cullin 4A (CUL4A), Sus scrofa

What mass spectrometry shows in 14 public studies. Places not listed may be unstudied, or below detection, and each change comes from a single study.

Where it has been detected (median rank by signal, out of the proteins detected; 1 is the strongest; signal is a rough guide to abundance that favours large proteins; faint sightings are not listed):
left atrium [no. 1400 of 5200 (1 study)]
right atrium [no. 1600 of 5200 (1 study)]
right ventricle [no. 1600 of 5000 (1 study)]
left ventricle [no. 1800 of 5000 (1 study)]
skeletal muscle [no. 1500 of 3000 (1 study)]
caudate nucleus [no. 2100 of 5100 (1 study)]
artery [no. 1400 of 2100 (1 study)]
endometrium [no. 2200 of 5100 (1 study)]
longissimus dorsi muscle [no. 2300 of 5100 (1 study)]
granulosa cells [no. 1800 of 3100 (1 study)]
cerebral cortex [no. 2500 of 4600 (1 study)]
pancreatic ductal organoids [no. 3500 of 8300 (1 study)]
jejunum [no. 2300 of 3500 (1 study)]
pancreas [no. 3500 of 6500 (2 studies, 3400 to 3700)]
liver [no. 3600 of 5600 (1 study)]
lung [no. 3700 of 6100 (1 study)]
anterior pituitary cells [no. 4100 of 6400 (1 study)]

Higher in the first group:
6 months vs 0 months old, large-body Lijiang pigs [longissimus dorsi muscle of large-body Lijiang pigs]: 1.9x (n=3)
6 months vs 0 months old, small-body Lijiang pigs [longissimus dorsi muscle of small-body Lijiang pigs]: 1.7x (n=3)